**PE 44:11**

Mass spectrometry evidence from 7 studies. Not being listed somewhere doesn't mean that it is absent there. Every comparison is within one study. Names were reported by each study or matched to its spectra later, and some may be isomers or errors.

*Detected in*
- skeletal muscle (Mus musculus); 3 studies
- cerebral cortex (Mus musculus); 3 studies
- basal ganglia (Mus musculus); 2 studies
- cerebellum (Mus musculus); 2 studies
- hippocampus (Mus musculus); 2 studies
- hypothalamus (Mus musculus); 2 studies
- medulla (Mus musculus); 2 studies
- midbrain (Mus musculus); 2 studies
- olfactory bulb (Mus musculus); 2 studies
- pons (Mus musculus); 2 studies
- thalamus (Mus musculus); 2 studies
- kidney (Mus musculus); 1 study
- retina (Mus musculus); 1 study
- sciatic nerve (Mus musculus); 1 study
- brain (Mus musculus); 1 study
- spinal cord (Mus musculus); 1 study
- blood serum (Mus musculus); 1 study

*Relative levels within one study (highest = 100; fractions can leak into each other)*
- Mus musculus: medulla 100, pons 86, midbrain 80, cerebellum 77, down to basal ganglia 11

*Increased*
- sciatic nerve of mice | db/db diabetic vs db/m control | 2.4× (n=10)

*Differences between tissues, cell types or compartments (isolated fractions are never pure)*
- brain regions of 92-week-old wild-type C57BL/6N mice | cerebellum vs cerebral cortex | 1.8× higher (n=16)